**nanC N-acetylneuraminic acid outer membrane channel protein NanC in Escherichia coli**

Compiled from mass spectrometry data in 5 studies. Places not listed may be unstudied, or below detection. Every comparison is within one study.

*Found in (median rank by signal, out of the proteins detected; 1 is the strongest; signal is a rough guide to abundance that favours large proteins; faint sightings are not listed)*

cultured cells (Escherichia coli with Escherichia virus T7) [no. 1600 of 2700 (1 study)]

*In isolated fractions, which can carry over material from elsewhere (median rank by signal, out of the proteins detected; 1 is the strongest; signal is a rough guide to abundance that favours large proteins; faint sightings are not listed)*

cultured cells, membrane vesicles, gradient fraction 10 [no. 88 of 1100 (1 study)]
cultured cells, membrane vesicles [no. 100 of 1500 (1 study)]
cultured cells, membrane vesicles, gradient fraction 8 [no. 150 of 2000 (1 study)]
cultured cells, membrane vesicles, gradient fraction 11 [no. 180 of 1900 (1 study)]
cultured cells, membrane vesicles, gradient fraction 7 [no. 240 of 2000 (1 study)]
cultured cells, membranes [no. 350 of 2000 (1 study)]
cultured cells, membrane vesicles, gradient fraction 6 [no. 350 of 2000 (1 study)]
cultured cells, membrane vesicles, gradient fraction 5 [no. 490 of 2000 (1 study)]

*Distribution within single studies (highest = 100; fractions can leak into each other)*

fractions of cultured cells: membrane vesicles 100, membrane vesicles, gradient fraction 10 97, membrane vesicles, gradient fraction 8 89, membrane vesicles, gradient fraction 11 69, down to membrane vesicles, gradient fraction 3 7

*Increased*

periplasmic hGH production (DsbA signal peptide) vs empty vector — Escherichia coli W3110 Δrha cells carrying a rhamnose-inducible expression vector, grown in LB — quantified only in DsbA-hGH (n=3)
periplasmic hGH production (Hbp signal peptide) vs empty vector — Escherichia coli W3110 Δrha cells carrying a rhamnose-inducible expression vector, grown in LB — quantified only in Hbp-hGH (n=3)

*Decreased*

tolC ybjP double deletion vs wild type, exponential phase — Escherichia coli BW25113 cells grown in Mueller Hinton broth, exponential phase — 2x (n=3)
tsp deletion vs wild type — Escherichia coli K-12 MG1655 cells in late stationary phase LB culture — 2.2x (n=3)